**EP3 (Endochitinase EP3) in Arabidopsis thaliana [Q9M2U5]**

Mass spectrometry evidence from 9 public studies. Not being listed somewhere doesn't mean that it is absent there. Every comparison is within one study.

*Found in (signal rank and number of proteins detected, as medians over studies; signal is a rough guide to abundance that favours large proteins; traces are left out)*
seed: rank 3300 of 7800 (1 study)
whole plant: rank 4000 of 10000 (1 study)
seedling: rank 3800 of 5800 (3 studies, 2600 to 3900)

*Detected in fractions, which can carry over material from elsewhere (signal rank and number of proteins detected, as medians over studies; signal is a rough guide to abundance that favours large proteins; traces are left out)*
seedling-fungus co-culture, culture medium (Arabidopsis thaliana with Trichoderma harzianum): rank 140 of 560 (1 study)
leaf apoplast, apoplastic fluid (Arabidopsis thaliana with Albugo candida): rank 270 of 2000 (1 study)
leaf apoplast, apoplastic fluid (Arabidopsis thaliana with Albugo laibachii): rank 360 of 2000 (1 study)
leaf, apoplastic fluid: rank 310 of 1300 (1 study)
leaf apoplast, apoplastic fluid: rank 370 of 1800 (1 study)

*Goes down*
cold acclimation vs non-acclimated — apoplastic cell wall-associated proteins extracted with CaCl2 from rosettes of Arabidopsis thaliana accession Col-0 — 1.7× (n=4)